U2af50, Splicing factor U2AF 50 kDa subunit in Drosophila melanogaster

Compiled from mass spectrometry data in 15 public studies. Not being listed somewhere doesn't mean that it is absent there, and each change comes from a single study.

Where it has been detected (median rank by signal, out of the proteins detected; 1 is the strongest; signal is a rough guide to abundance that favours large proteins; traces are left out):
  S2R+ cells  rank 880 of 4200 (1 study)
  S2 cells  rank 760 of 1400 (1 study)
  S2 cells (Drosophila melanogaster with Cricket paralysis virus)  rank 770 of 1400 (1 study)
  embryo  rank 1100 of 1600 (1 study)
  prepupa  rank 2400 of 6900 (1 study)
  head  rank 2100 of 5300 (3 studies, 1600 to 2400)
  larva  rank 2300 of 5100 (2 studies, 2100 to 2500)
  preblastoderm embryo extract  rank 1600 of 2500 (1 study)
  testis  rank 3600 of 5700 (1 study)

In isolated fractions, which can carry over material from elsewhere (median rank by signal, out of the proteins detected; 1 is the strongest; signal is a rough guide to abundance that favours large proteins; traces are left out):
  L2-4 cells, final pellet  rank 330 of 3300 (1 study)
  embryo, nucleus  rank 390 of 3600 (1 study)
  L2-4 cells, chromatin  rank 790 of 3400 (1 study)
  L2-4 cells, soluble nuclear extract  rank 940 of 3800 (1 study)

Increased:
  dissected guts of adult male Drosophila melanogaster; P. entomophila infection (6 h) vs uninfected: 2x (n=5)
  dissected guts of adult male Drosophila melanogaster; P. entomophila infection (16 h) vs uninfected: 2.7x (n=5)
  dissected guts of adult female Drosophila melanogaster; P. entomophila infection (16 h) vs uninfected: 2.9x (n=5)

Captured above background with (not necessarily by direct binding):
  anti-FLAG pull-downs from Drosophila melanogaster ovaries; H2A.Z-FlagHA pull-down vs control pull-down: quantified only in H2A.Z bait (n=3)

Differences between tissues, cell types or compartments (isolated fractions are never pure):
  Drosophila melanogaster; jump muscle vs flight muscle: 1.7x higher (n=2)